## Proteome of a third sorafenib-resistant Staphylococcus aureus NCTC 8325 isolate versus wild type

Staphylococcus aureus NCTC 8325 was passaged repeatedly in sub-inhibitory sorafenib, a human kinase inhibitor that also kills the bacterium, to obtain isolates with reduced susceptibility; this is the third independent selection. The isolate and its wild-type parent were grown the same way in B medium with DMSO vehicle. Whole-cell protein was compared by label-free quantification.

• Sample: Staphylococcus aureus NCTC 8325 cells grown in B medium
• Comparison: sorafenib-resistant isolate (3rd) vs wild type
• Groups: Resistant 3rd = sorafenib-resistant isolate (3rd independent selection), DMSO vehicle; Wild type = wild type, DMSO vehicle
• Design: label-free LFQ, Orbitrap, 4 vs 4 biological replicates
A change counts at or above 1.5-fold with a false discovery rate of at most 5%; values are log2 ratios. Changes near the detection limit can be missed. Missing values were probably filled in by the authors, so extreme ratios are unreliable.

Of 1582 proteins tested, 27 were higher and 34 lower in “Resistant 3rd” than in “Wild type”.

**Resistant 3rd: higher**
ABC transmembrane type-1 domain-containing protein (SAOUHSC_00924): +4.4, 4/4 agree; Arginine deiminase (arcA): +4.3, 4/4 agree; Carbamate kinase 2 (arcC2): +4.2, 4/4 agree; HTH-type transcriptional regulator ArcR (arcR): +4.1, 4/4 agree; ABC transmembrane type-1 domain-containing protein (SAOUHSC_00923): +3.9, 4/4 agree; ABC transporter domain-containing protein (SAOUHSC_00925): +3.3, 4/4 agree; Oligopeptide ABC transporter, ATP-binding protein, putative (SAOUHSC_00926): +3.1, 4/4 agree; DoxX family protein (SAOUHSC_00716): +2.8, 4/4 agree; Putative long chain fatty acid-CoA ligase VraA (SAOUHSC_00144): +2.8, 4/4 agree; Oligopeptide ABC transporter, substrate-binding protein, putative (SAOUHSC_00927): +2.4, 4/4 agree; Serine-rich adhesin for platelets (sraP): +2.4, 4/4 agree; Nickel-binding protein NikA (nikA): +2.4, 4/4 agree; Aldehyde-alcohol dehydrogenase (SAOUHSC_00113): +1.9, 4/4 agree; Tyrosine-protein phosphatase (SAOUHSC_00116): +1.7, 4/4 agree; Na+-translocating membrane potential-generating system MpsC domain-containing protein (SAOUHSC_00141): +1.4, 4/4 agree; Magnesium transporter MgtE (SAOUHSC_00945): +1.4, 4/4 agree; Histidine phosphatase family protein (SAOUHSC_00827): +1.3, 4/4 agree; RCK C-terminal domain-containing protein (SAOUHSC_00946): +1.3, 4/4 agree; Carboxylic ester hydrolase (SAOUHSC_02751): +1.2, 4/4 agree.
Uncharacterized leukocidin-like protein 1 (SAOUHSC_02241): +1.2, 4/4 agree; L-serine deaminase (SAOUHSC_02840): +1.1, 4/4 agree; Alkaline shock response membrane anchor protein AmaP (SAOUHSC_02443): +1.0, 4/4 agree; 2,3-bisphosphoglycerate-dependent phosphoglycerate mutase (gpmA): +1.0, 4/4 agree; DUF871 domain-containing protein (SAOUHSC_00156): +0.7, 4/4 agree; NADP-dependent oxidoreductase domain-containing protein (SAOUHSC_01907): +0.7, 4/4 agree; ABC transporter, substrate-binding protein, putative (SAOUHSC_00634): +0.7, 4/4 agree; Accessory gene regulator protein A (SAOUHSC_02265): +0.7, 4/4 agree.

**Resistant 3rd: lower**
Phosphatidylglycerol lysyltransferase (mprF): -2.8, 4/4 agree; Extracellular matrix protein-binding protein emp (emp): -2.7, 4/4 agree; Lipoprotein (SAOUHSC_00426): -2.4, 4/4 agree; Serine-aspartate repeat-containing protein D (sdrD): -2.1, 4/4 agree; Staphylococcal secretory antigen ssaA2 (ssaA2): -1.7, 4/4 agree; Staphylococcal secretory antigen SsaA (ssaA): -1.5, 4/4 agree; PhoU domain-containing protein (SAOUHSC_00060): -1.4, 4/4 agree; Surface protein G (sasG): -1.4, 4/4 agree; Phage structural protein, putative (SAOUHSC_02036): -1.4, 4/4 agree; N-acetylmuramoyl-L-alanine amidase sle1 (sle1): -1.4, 4/4 agree; HTH-type transcriptional regulator rot (rot): -1.4, 4/4 agree.
Probable transglycosylase IsaA (isaA): -1.3, 4/4 agree; ABC transporter domain-containing protein (SAOUHSC_02820): -1.3, 4/4 agree; Phage head protein, putative (SAOUHSC_02043): -1.3, 4/4 agree; Lysostaphin resistance protein A (lyrA): -1.2, 4/4 agree; Type VII secretion system accessory factor EsaA (esaA): -1.1, 4/4 agree; CobW C-terminal domain-containing protein (SAOUHSC_00410): -1.1, 4/4 agree; ZinT domain-containing protein (SAOUHSC_02690): -1.1, 4/4 agree; L-threonine dehydratase catabolic TdcB (tdcB): -1.0, 4/4 agree; Pseudouridine-5'-phosphate glycosidase (psuG): -1.0, 4/4 agree; Amino acid ABC transporter substrate-binding protein (SAOUHSC_02699): -0.9, 4/4 agree; PfkB family carbohydrate kinase family, putative (SAOUHSC_00291): -0.9, 4/4 agree.
Lipoprotein (SAOUHSC_00844): -0.8, 4/4 agree; Phage infection protein, putative (SAOUHSC_02978): -0.8, 4/4 agree; SAOUHSC_01895: -0.8, 4/4 agree; N-acetylmuramoyl-L-alanine amidase domain-containing protein SAOUHSC_02979 (SAOUHSC_02979): -0.7, 4/4 agree; MutT/nudix family protein, putative (SAOUHSC_00429): -0.7, 4/4 agree; Alanine dehydrogenase 1 (ald1): -0.7, 4/4 agree; Assimilatory nitrite reductase [NAD(P)H], small subunit, putative (SAOUHSC_02683): -0.7, 4/4 agree; Probable acetyl-CoA acyltransferase (SAOUHSC_00195): -0.7, 4/4 agree; enoyl-CoA hydratase (SAOUHSC_00196): -0.7, 4/4 agree; p-hydroxybenzoic acid efflux pump subunit AaeA-like beta-barrel domain-containing protein (SAOUHSC_02630): -0.6, 4/4 agree; VOC domain-containing protein (SAOUHSC_01604): -0.6, 4/4 agree.
HTH-type transcriptional regulator (SAOUHSC_02935): -0.6, 4/4 agree.

The arginine deiminase pathway (ArcA, ArcC2 and its regulator ArcR) rises close to twenty-fold. The components of an oligopeptide-type ABC transporter encoded by neighbouring genes SAOUHSC_00923 to 00927 also rise, about 5- to 21-fold. MprF is reduced, along with surface proteins such as Emp, SdrD, SasG, IsaA and the secretory antigens SsaA and SsaA2; as an evolved isolate it may carry several mutations.